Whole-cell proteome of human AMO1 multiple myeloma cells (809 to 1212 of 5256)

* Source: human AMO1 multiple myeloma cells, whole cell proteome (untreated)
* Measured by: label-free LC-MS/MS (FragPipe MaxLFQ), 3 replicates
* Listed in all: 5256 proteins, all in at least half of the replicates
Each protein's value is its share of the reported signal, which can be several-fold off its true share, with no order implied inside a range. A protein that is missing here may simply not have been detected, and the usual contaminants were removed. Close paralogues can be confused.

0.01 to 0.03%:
Protein AATF (AATF); ATP-binding cassette sub-family E member 1 (ABCE1); Putative protein-lysine deacylase ABHD14B (ABHD14B); Very long-chain specific acyl-CoA dehydrogenase, mitochondrial (ACADVL); Cytosolic acyl coenzyme A thioester hydrolase (ACOT7); Acetyl-coenzyme A synthetase 2-like, mitochondrial (ACSS1); Actin-like protein 6A (ACTL6A); Actin-related protein 2 (ACTR2); Actin-related protein 3 (ACTR3); Double-stranded RNA-specific adenosine deaminase (ADAR); Alcohol dehydrogenase class-3 (ADH5); Acireductone dioxygenase (ADI1); Mitochondrial inner membrane m-AAA protease component AFG3L2 (AFG3L2); Aminoacyl tRNA synthase complex-interacting multifunctional protein 1 (AIMP1); Aldo-keto reductase family 1 member A1 (AKR1A1); Aldehyde dehydrogenase family 16 member A1 (ALDH16A1); AP-1 complex subunit mu-1 (AP1M1); AP-2 complex subunit beta (AP2B1); Adipocyte plasma membrane-associated protein (APMAP); ADP-ribosylation factor 6 (ARF6); Brefeldin A-inhibited guanine nucleotide-exchange protein 2 (ARFGEF2); Rho GTPase-activating protein 1 (ARHGAP1); PRA1 family protein 3 (ARL6IP5); Armadillo repeat-containing protein 1 (ARMC1); Actin-related protein 2/3 complex subunit 1B (ARPC1B); Actin-related protein 2/3 complex subunit 2 (ARPC2); Actin-related protein 2/3 complex subunit 5 (ARPC5).
Actin-related protein 2/3 complex subunit 5-like protein (ARPC5L); Asparagine synthetase [glutamine-hydrolyzing] (ASNS); Sarcoplasmic/endoplasmic reticulum calcium ATPase 2 (ATP2A2); ATP synthase F(0) complex subunit e, mitochondrial (ATP5ME); V-type proton ATPase catalytic subunit A (ATP6V1A); V-type proton ATPase subunit E 1 (ATP6V1E1); BPTF-associated chromatin complex component 1 (BACC1); BAG family molecular chaperone regulator 2 (BAG2); Pre-mRNA-splicing factor SPF27 (BCAS2); BET1 homolog (BET1); Class A basic helix-loop-helix protein 15 (BHLHA15); BH3-interacting domain death agonist (BID); Flavin reductase (NADPH) (BLVRB); BolA-like protein 2 (BOLA2); Transcription factor BTF3 homolog 4 (BTF3L4); Mitotic checkpoint protein BUB3 (BUB3); Protein BUD31 homolog (BUD31); eIF5-mimic protein 1 (BZW2); Calcium-binding protein 39 (CAB39); Calcyclin-binding protein (CACYBP); Calpain-1 catalytic subunit (CAPN1); Calpain small subunit 1 (CAPNS1); Caprin-1 (CAPRIN1); Calcium-regulated heat-stable protein 1 (CARHSP1); Caspase-3 (CASP3); Cell cycle and apoptosis regulator protein 2 (CCAR2); Coiled-coil domain-containing protein 124 (CCDC124).
PAT complex subunit CCDC47 (CCDC47); ADP-ribosyl cyclase/cyclic ADP-ribose hydrolase 1 (CD38); CD44 antigen (CD44); Cyclin-dependent kinase 2 (CDK2); CDK5 regulatory subunit-associated protein 3 (CDK5RAP3); Cyclin-dependent kinase 6 (CDK6); Ceramide synthase 2 (CERS2); Chromodomain-helicase-DNA-binding protein 4 (CHD4); Charged multivesicular body protein 4b (CHMP4B); CDGSH iron-sulfur domain-containing protein 1 (CISD1); Chloride intracellular channel protein 4 (CLIC4); Clathrin interactor 1 (CLINT1); Methylosome subunit pICln (CLNS1A); Lipid scramblase CLPTM1L (CLPTM1L); Clathrin light chain B (CLTB); Citramalyl-CoA lyase, mitochondrial (CLYBL); Protein canopy homolog 3 (CNPY3); Coatomer subunit beta' (COPB2); Coronin-1C (CORO1C); Cytochrome c oxidase subunit 6C (COX6C); Copine-1 (CPNE1); Casein kinase II subunit alpha (CSNK2A1); Cysteine and glycine-rich protein 1 (CSRP1); Cleavage stimulation factor subunit 2 (CSTF2); Dipeptidyl peptidase 1 (CTSC); Cathepsin S (CTSS); Cytochrome c1, heme protein, mitochondrial (CYC1).
Dolichyl-diphosphooligosaccharide--protein glycosyltransferase subunit DAD1 (DAD1); Drebrin-like protein (DBNL); m7GpppX diphosphatase (DCPS); Dynactin subunit 1 (DCTN1); DNA damage-binding protein 1 (DDB1); ATP-dependent RNA helicase DDX18 (DDX18); ATP-dependent RNA helicase DDX19B (DDX19B); Probable ATP-dependent RNA helicase DDX6 (DDX6); Density-regulated protein (DENR); Dehydrogenase/reductase SDR family member 2, mitochondrial (DHRS2); DnaJ homolog subfamily A member 2 (DNAJA2); DnaJ homolog subfamily C member 9 (DNAJC9); Deoxyribonuclease-2-alpha (DNASE2); Dynamin-2 (DNM2); Aspartyl aminopeptidase (DNPEP); 5-hydroxymethyl-dUMP N-hydrolase (DNPH1); Protein dpy-30 homolog (DPY30); Dr1-associated corepressor (DRAP1); Developmentally-regulated GTP-binding protein 1 (DRG1); Destrin (DSTN); Endothelial differentiation-related factor 1 (EDF1); EH domain-containing protein 1 (EHD1); Eukaryotic translation initiation factor 3 subunit B (EIF3B); Eukaryotic translation initiation factor 3 subunit C (EIF3C); Eukaryotic translation initiation factor 3 subunit G (EIF3G); Eukaryotic translation initiation factor 3 subunit H (EIF3H); Eukaryotic translation initiation factor 3 subunit I (EIF3I).
Eukaryotic translation initiation factor 4 gamma 1 (EIF4G1); Ribosomal RNA small subunit methyltransferase NEP1 (EMG1); Echinoderm microtubule-associated protein-like 4 (EML4); Enolase-phosphatase E1 (ENOPH1); Transcription and mRNA export factor ENY2 (ENY2); Endoplasmic reticulum aminopeptidase 1 (ERAP1); Endoplasmic reticulum-Golgi intermediate compartment protein 1 (ERGIC1); ERO1-like protein alpha (ERO1A); S-formylglutathione hydrolase (ESD); Eukaryotic peptide chain release factor subunit 1 (ETF1); Oxaloacetate tautomerase FAHD2A, mitochondrial (FAHD2A); Phenylalanine--tRNA ligase alpha subunit (FARSA); Pre-mRNA 3'-end-processing factor FIP1 (FIP1L1); Filamin-B (FLNB); Forkhead box protein K1 (FOXK1); 1,4-alpha-glucan-branching enzyme (GBE1); Stalled ribosome sensor GCN1 (GCN1); ATPase GET3 (GET3); Glutathione hydrolase 1 proenzyme (GGT1); Glyoxalase domain-containing protein 4 (GLOD4); Glutaredoxin-3 (GLRX3); Glutaredoxin-related protein 5, mitochondrial (GLRX5); Guanine nucleotide-binding protein G(i) subunit alpha-2 (GNAI2); EKC/KEOPS complex subunit GON7 (GON7); Golgi reassembly-stacking protein 2 (GORASP2); Eukaryotic peptide chain release factor GTP-binding subunit ERF3A (GSPT1); Glutathione reductase, mitochondrial (GSR).
General transcription factor IIF subunit 1 (GTF2F1); General transcription factor II-I (GTF2I); Very-long-chain (3R)-3-hydroxyacyl-CoA dehydratase 3 (HACD3); Histidine--tRNA ligase, cytoplasmic (HARS1); 5'-deoxynucleotidase HDDC2 (HDDC2); Haloacid dehalogenase-like hydrolase domain-containing 5 (HDHD5); Vigilin (HDLBP); Beta-hexosaminidase subunit alpha (HEXA); HLA class II histocompatibility antigen, DP alpha 1 chain (HLA-DPA1); High mobility group protein B3 (HMGB3); Non-histone chromosomal protein HMG-14 (HMGN1); Heme oxygenase 2 (HMOX2); Heterogeneous nuclear ribonucleoprotein U-like protein 1 (HNRNPUL1); Heterochromatin protein 1-binding protein 3 (HP1BP3); Very-long-chain 3-oxoacyl-CoA reductase (HSD17B12); Heat shock 70 kDa protein 1A (HSPA1A); Heat shock 70 kDa protein 4 (HSPA4); Isocitrate dehydrogenase [NAD] subunit beta, mitochondrial (IDH3B); Immediate early response 3-interacting protein 1 (IER3IP1); Gamma-interferon-inducible protein 16 (IFI16); Inositol 1,4,5-triphosphate receptor associated 2 (IRAG2); Isochorismatase domain-containing protein 2 (ISOC2); IST1 homolog (IST1); Integrin alpha-4 (ITGA4); Isovaleryl-CoA dehydrogenase, mitochondrial (IVD); Alpha-ketoglutarate dehydrogenase component 4 (KGD4); Kinesin-1 heavy chain (KIF5B).
Kinectin (KTN1); Endoribonuclease LACTB2 (LACTB2); Ragulator complex protein LAMTOR5 (LAMTOR5); Cytosol aminopeptidase (LAP3); Leucine--tRNA ligase, cytoplasmic (LARS1); LIM and SH3 domain protein 1 (LASP1); Delta(14)-sterol reductase LBR (LBR); LIX1-like protein (LIX1L); Lamin-B2 (LMNB2); Leucine-rich repeat flightless-interacting protein 1 (LRRFIP1); U6 snRNA-associated Sm-like protein LSm4 (LSM4); Leukotriene A-4 hydrolase (LTA4H); Cell growth-regulating nucleolar protein (LYAR); Leucine zipper transcription factor-like protein 1 (LZTFL1); Melanoma-associated antigen 10 (MAGEA10); Methylmalonyl-CoA epimerase, mitochondrial (MCEE); Multiple coagulation factor deficiency protein 2 (MCFD2); DNA replication licensing factor MCM2 (MCM2); DNA replication licensing factor MCM4 (MCM4); LRP chaperone MESD (MESD); Protein MIX23 (MIX23); Mannose-P-dolichol utilization defect 1 protein (MPDU1); U3 small nucleolar ribonucleoprotein protein MPP10 (MPHOSPH10); rRNA methyltransferase 1, mitochondrial (MRM1); Small ribosomal subunit protein mS31 (MRPS31); RNA-binding protein Musashi homolog 2 (MSI2); Cytochrome c oxidase subunit 1 (MT-CO1).
Metastasis-associated protein MTA2 (MTA2); C-1-tetrahydrofolate synthase, cytoplasmic (MTHFD1); Metaxin-2 (MTX2); Major vault protein (MVP); Myb-binding protein 1A (MYBBP1A); Unconventional myosin-XVIIIa (MYO18A); NEDD8-activating enzyme E1 regulatory subunit (NAE1); NAD(P)H-hydrate epimerase (NAXE); Protein NDRG1 (NDRG1); NADH dehydrogenase [ubiquinone] 1 alpha subcomplex subunit 13 (NDUFA13); NADH dehydrogenase [ubiquinone] 1 alpha subcomplex subunit 2 (NDUFA2); NADH dehydrogenase [ubiquinone] 1 alpha subcomplex subunit 9, mitochondrial (NDUFA9); NADH dehydrogenase [ubiquinone] 1 alpha subcomplex assembly factor 4 (NDUFAF4); NADH dehydrogenase [ubiquinone] 1 beta subcomplex subunit 6 (NDUFB6); NADH dehydrogenase [ubiquinone] 1 beta subcomplex subunit 8, mitochondrial (NDUFB8); NADH dehydrogenase [ubiquinone] 1 beta subcomplex subunit 9 (NDUFB9); NADH dehydrogenase [ubiquinone] iron-sulfur protein 2, mitochondrial (NDUFS2); NADH dehydrogenase [ubiquinone] iron-sulfur protein 3, mitochondrial (NDUFS3); NADH dehydrogenase [ubiquinone] iron-sulfur protein 5 (NDUFS5); NADH dehydrogenase [ubiquinone] iron-sulfur protein 6, mitochondrial (NDUFS6); NADH dehydrogenase [ubiquinone] iron-sulfur protein 7, mitochondrial (NDUFS7); NADH dehydrogenase [ubiquinone] flavoprotein 1, mitochondrial (NDUFV1); Nectin-1 (NECTIN1); NFU1 iron-sulfur cluster scaffold homolog, mitochondrial (NFU1); H/ACA ribonucleoprotein complex subunit 2 (NHP2); MKI67 FHA domain-interacting nucleolar phosphoprotein (NIFK); BOS complex subunit NOMO2 (NOMO2).
Nucleolar protein 16 (NOP16); Nucleoplasmin-3 (NPM3); NSFL1 cofactor p47 (NSFL1C); Nucleobindin-2 (NUCB2); Nuclear migration protein nudC (NUDC); Nuclear mitotic apparatus protein 1 (NUMA1); Nuclear pore complex protein Nup133 (NUP133); Nucleoporin p58/p45 (NUP58); Nuclear pore glycoprotein p62 (NUP62); Ornithine aminotransferase, mitochondrial (OAT); Dynamin-like GTPase OPA1, mitochondrial (OPA1); Ubiquitin thioesterase OTUB1 (OTUB1); Polyadenylate-binding protein 1 (PABPC1); Polyadenylate-binding protein 2 (PABPN1); Protein kinase C and casein kinase substrate in neurons protein 1 (PACSIN1); Platelet-activating factor acetylhydrolase IB subunit alpha1 (PAFAH1B3); Mitochondrial import inner membrane translocase subunit TIM16 (PAM16); Bifunctional 3'-phosphoadenosine 5'-phosphosulfate synthase 1 (PAPSS1); PEST proteolytic signal-containing nuclear protein (PCNP); Choline-phosphate cytidylyltransferase A (PCYT1A); 28 kDa heat- and acid-stable phosphoprotein (PDAP1); Protein RRP5 homolog (PDCD11); Programmed cell death protein 6 (PDCD6); Programmed cell death 6-interacting protein (PDCD6IP); Pyruvate dehydrogenase protein X component, mitochondrial (PDHX); PDZ and LIM domain protein 1 (PDLIM1); Astrocytic phosphoprotein PEA-15 (PEA15).
Phosphoribosylformylglycinamidine synthase (PFAS); Prefoldin subunit 4 (PFDN4); Prefoldin subunit 5 (PFDN5); Phosphoglycerate kinase 2 (PGK2); Membrane-associated progesterone receptor component 1 (PGRMC1); D-3-phosphoglycerate dehydrogenase (PHGDH); 1-phosphatidylinositol 4,5-bisphosphate phosphodiesterase gamma-2 (PLCG2); Plectin (PLEC); Perilipin-3 (PLIN3); Polyribonucleotide nucleotidyltransferase 1, mitochondrial (PNPT1); DNA-directed RNA polymerase II subunit RPB3 (POLR2C); Peptidyl-prolyl cis-trans isomerase E (PPIE); Peptidyl-prolyl cis-trans isomerase-like 3 (PPIL3); Protein phosphatase 1G (PPM1G); Protein phosphatase 1 regulatory subunit 12A (PPP1R12A); Protein phosphatase 1 regulatory subunit 14B (PPP1R14B); Protein phosphatase inhibitor 2 (PPP1R2); Serine/threonine-protein phosphatase 2A 65 kDa regulatory subunit A alpha isoform (PPP2R1A); Calcineurin subunit B type 1 (PPP3R1); Guanine nucleotide-exchange factor SEC12 (PREB); Pre-mRNA-processing factor 19 (PRPF19); U4/U6 small nuclear ribonucleoprotein Prp31 (PRPF31); Pre-mRNA-processing factor 40 homolog A (PRPF40A); Ribose-phosphate pyrophosphokinase 1 (PRPS1); Ribose-phosphate pyrophosphokinase 2 (PRPS2); Phosphoribosyl pyrophosphate synthase-associated protein 2 (PRPSAP2); Phosphoserine aminotransferase (PSAT1).
Proteasome subunit alpha type-3 (PSMA3); Proteasome subunit beta type-2 (PSMB2); Proteasome subunit beta type-6 (PSMB6); Proteasome subunit beta type-7 (PSMB7); 26S proteasome non-ATPase regulatory subunit 13 (PSMD13); 26S proteasome non-ATPase regulatory subunit 14 (PSMD14); 26S proteasome non-ATPase regulatory subunit 4 (PSMD4); 26S proteasome non-ATPase regulatory subunit 8 (PSMD8); Paraspeckle component 1 (PSPC1); Phosphoserine phosphatase (PSPH); Poly(U)-binding-splicing factor PUF60 (PUF60); Glutamine--tRNA ligase (QARS1); Ras-related protein Rab-21 (RAB21); Ras-related protein Rab-5C (RAB5C); UV excision repair protein RAD23 homolog A (RAD23A); Rap1 GTPase-GDP dissociation stimulator 1 (RAP1GDS1); Arginine--tRNA ligase, cytoplasmic (RARS1); Histone-binding protein RBBP7 (RBBP7); RNA-binding protein 15 (RBM15); RNA-binding protein 25 (RBM25); Regulator of chromosome condensation (RCC1); Transforming protein RhoA (RHOA); Ribonuclease inhibitor (RNH1); RNA-binding protein RO60 (RO60); Large ribosomal subunit protein eL33 (RPL35A); Ribosome biogenesis regulatory protein homolog (RRS1); RNA-splicing ligase RtcB homolog (RTCB).
Protein S100-A10 (S100A10); Protein S100-A6 (S100A6); Scaffold attachment factor B1 (SAFB); Sorting and assembly machinery component 50 homolog (SAMM50); Retinoid-inducible serine carboxypeptidase (SCPEP1); Stromal cell-derived factor 2-like protein 1 (SDF2L1); Succinate dehydrogenase assembly factor 2, mitochondrial (SDHAF2); Protein SEC13 homolog (SEC13); Protein transport protein Sec23B (SEC23B); Protein sel-1 homolog 1 (SEL1L); Septin-11 (SEPTIN11); Septin-6 (SEPTIN6); Splicing factor 3A subunit 1 (SF3A1); Splicing factor 3A subunit 2 (SF3A2); Splicing factor 3B subunit 5 (SF3B5); Splicing factor 3B subunit 6 (SF3B6); Small glutamine-rich tetratricopeptide repeat-containing protein alpha (SGTA); Adapter SH3BGRL (SH3BGRL); Endophilin-B2 (SH3GLB2); Superkiller complex protein 8 (SKIC8); Mitochondrial 2-oxoglutarate/malate carrier protein (SLC25A11); Large neutral amino acids transporter small subunit 1 (SLC7A5); SWI/SNF complex subunit SMARCC2 (SMARCC2); Structural maintenance of chromosomes protein 3 (SMC3); Survival of motor neuron-related-splicing factor 30 (SMNDC1); U5 small nuclear ribonucleoprotein 200 kDa helicase (SNRNP200); U1 small nuclear ribonucleoprotein A (SNRPA).
Small nuclear ribonucleoprotein F (SNRPF); Small nuclear ribonucleoprotein G (SNRPG); Protein SON (SON); Sorbitol dehydrogenase (SORD); Signal peptidase complex subunit 3 (SPCS3); Leukosialin (SPN); SPRY domain-containing protein 4 (SPRYD4); Sorcin (SRI); Signal recognition particle receptor subunit alpha (SRPRA); Signal recognition particle receptor subunit beta (SRPRB); Serine/arginine repetitive matrix protein 1 (SRRM1); Serine/arginine-rich splicing factor 9 (SRSF9); FACT complex subunit SSRP1 (SSRP1); Stromal interaction molecule 1 (STIM1); Serine-threonine kinase receptor-associated protein (STRAP); Spermatid perinuclear RNA-binding protein (STRBP); Dolichyl-diphosphooligosaccharide--protein glycosyltransferase subunit STT3B (STT3B); Succinate--CoA ligase [ADP-forming] subunit beta, mitochondrial (SUCLA2); Inactive C-alpha-formylglycine-generating enzyme 2 (SUMF2); Small ubiquitin-related modifier 1 (SUMO1); FACT complex subunit SPT16 (SUPT16H); Transcription elongation factor SPT5 (SUPT5H); Surfeit locus protein 4 (SURF4); Synaptotagmin-like protein 1 (SYTL1); Tapasin (TAPBP); Very-long-chain enoyl-CoA reductase (TECR); Protein TFG (TFG).
Transferrin receptor protein 1 (TFRC); THO complex subunit 2 (THOC2); Mitochondrial import inner membrane translocase subunit Tim10 (TIMM10); Mitochondrial import inner membrane translocase subunit TIM50 (TIMM50); Mitochondrial import inner membrane translocase subunit Tim9 (TIMM9); TIP41-like protein (TIPRL); Transmembrane 9 superfamily member 3 (TM9SF3); Translation machinery-associated protein 16 (TMA16); Transmembrane emp24 domain-containing protein 5 (TMED5); Voltage-gated monoatomic cation channel TMEM109 (TMEM109); Transmembrane protein 205 (TMEM205); Tropomodulin-3 (TMOD3); Thiol S-methyltransferase TMT1A (TMT1A); Thioredoxin-related transmembrane protein 1 (TMX1); Mitochondrial import receptor subunit TOM20 homolog (TOMM20); Mitochondrial import receptor subunit TOM70 (TOMM70); Multifunctional methyltransferase subunit TRM112-like protein (TRMT112); Elongation factor Ts, mitochondrial (TSFM); Translin-associated protein X (TSNAX); Tubulin--tyrosine ligase-like protein 12 (TTLL12); Tubulin beta-3 chain (TUBB3); Twinfilin-2 (TWF2); Thioredoxin domain-containing protein 12 (TXNDC12); Thioredoxin domain-containing protein 17 (TXNDC17); Thioredoxin-like protein 1 (TXNL1); Thioredoxin reductase 1, cytoplasmic (TXNRD1); Ubiquitin-like modifier-activating enzyme 5 (UBA5).
Ubiquitin-conjugating enzyme E2 D2 (UBE2D2); Ubiquitin-conjugating enzyme E2 variant 1 (UBE2V1); Nucleolar transcription factor 1 (UBTF); UDP-glucose:glycoprotein glucosyltransferase 1 (UGGT1); UTP--glucose-1-phosphate uridylyltransferase (UGP2); Uridine 5'-monophosphate synthase (UMPS); Cytochrome b-c1 complex subunit 6, mitochondrial (UQCRH); General vesicular transport factor p115 (USO1); U3 small nucleolar RNA-associated protein 14 homolog A (UTP14A); Vesicle-associated membrane protein 8 (VAMP8); Valine--tRNA ligase (VARS1); Vacuolar protein sorting-associated protein 29 (VPS29); Vacuolar protein sorting-associated protein 35 (VPS35); Vacuolar protein sorting-associated protein 4B (VPS4B); Vacuolar protein sorting-associated protein VTA1 homolog (VTA1); von Willebrand factor A domain-containing protein 8 (VWA8); Actin nucleation-promoting factor WAS (WAS); WD repeat-containing protein 1 (WDR1); Ribosome biogenesis protein WDR12 (WDR12); WD repeat-containing protein 43 (WDR43); WAS/WASL-interacting protein family member 1 (WIPF1); Tyrosine--tRNA ligase, mitochondrial (YARS2); 14-3-3 protein eta (YWHAH); Zinc finger CCCH domain-containing protein 15 (ZC3H15); CAAX prenyl protease 1 homolog (ZMPSTE24); BUB3-interacting and GLEBS motif-containing protein ZNF207 (ZNF207).